Title: Homo sapiens LRAT (Lecithin retinol acyltransferase) [O95237]

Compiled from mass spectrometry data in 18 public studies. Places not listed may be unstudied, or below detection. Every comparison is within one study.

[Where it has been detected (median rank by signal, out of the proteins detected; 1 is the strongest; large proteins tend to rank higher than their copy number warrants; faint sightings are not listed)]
* jejunal enteroids: #1300 of 6700 (1 study)
* NT2-D1 cells: #2700 of 4800 (1 study)
* induced pluripotent stem cells: #3800 of 8000 (7 studies, 2600 to 6000)
* embryonic stem cells: #4200 of 7200 (1 study)
* iPSC-derived cardiomyocytes: #5200 of 11000 (1 study)
* granulosa cells: #3800 of 5700 (1 study)
* enteroids: #4000 of 6300 (1 study)

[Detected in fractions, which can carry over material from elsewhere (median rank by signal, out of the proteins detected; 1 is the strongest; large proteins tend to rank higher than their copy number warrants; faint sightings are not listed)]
* retinal pigment epithelium, mitochondria-enriched fraction: #300 of 4100 (1 study)

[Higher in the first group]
* human induced pluripotent stem cells 201B7 vs human dermal fibroblasts HDF1388 in culture; iPSC 201B7 vs parental dermal fibroblasts: quantified only in iPSC (n=3)
* human jejunal enteroids derived from adult stem cells; apical-out suspension culture vs Matrigel culture, both in differentiation medium for 6 days: 2.2-fold (n=4)

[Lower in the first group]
* embryoid bodies differentiated from human hi12 iPSCs vs human hi12 induced pluripotent stem cells; embryoid bodies vs iPSCs: 5-fold (n=3)
* human hiPSC-derived Ngn2-induced neurons vs human hiPSCs; Ngn2-induced neurons (18 days) vs hiPSCs: 29-fold (n=2)
* human iPSC-derived cells carrying doxycycline-inducible NGN2, cultured feeder-free; day 7 of neuronal induction vs undifferentiated iPSCs: quantified only in iPSC (n=3)
* human induced pluripotent stem cells differentiated into keratinocytes in culture; day 17 of differentiation vs day 0: quantified only in Day 0 (n=5)
* human KOLF2.1J iPSCs differentiated into neurons in culture; day 3 of neuronal differentiation vs undifferentiated iPSCs: quantified only in day 0 (n=5)
* human KOLF2.1J iPSCs differentiated into neurons in culture; day 7 of neuronal differentiation vs undifferentiated iPSCs: quantified only in day 0 (n=5)
* human KOLF2.1J iPSCs differentiated into neurons in culture; day 10 of neuronal differentiation vs undifferentiated iPSCs: quantified only in day 0 (n=5)
* human KOLF2.1J iPSCs differentiated into neurons in culture; day 14 of neuronal differentiation vs undifferentiated iPSCs: quantified only in day 0 (n=5); this study has 2 more such comparisons
* human Ff-I01 iPSCs differentiated into hepatocyte-like cells in 2D culture; day 4 of differentiation vs day 0 iPSCs: 16-fold (n=2)
* human Ff-I01 iPSCs differentiated into hepatocyte-like cells in 2D culture; day 7 of differentiation vs day 0 iPSCs: 22-fold (n=3)
* human Ff-I01 iPSCs differentiated into hepatocyte-like cells in 2D culture; day 9 of differentiation vs day 0 iPSCs: 20-fold (n=3)
* human Ff-I01 iPSCs differentiated into hepatocyte-like cells in 2D culture; day 11 of differentiation vs day 0 iPSCs: 24-fold (n=3); this study has 2 more such comparisons

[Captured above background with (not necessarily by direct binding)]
* streptavidin pull-downs from human cells with doxycycline-induced NRAS Q61R expression after 14 days of senescence induction; 673A-MA probe pull-down vs DMSO no-probe control: 5.4-fold (n=4)

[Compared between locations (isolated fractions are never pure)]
* Homo sapiens; hiPS cells vs HEK293 cells, both carrying inducible KRAB-dCas9: 39-fold higher (n=3)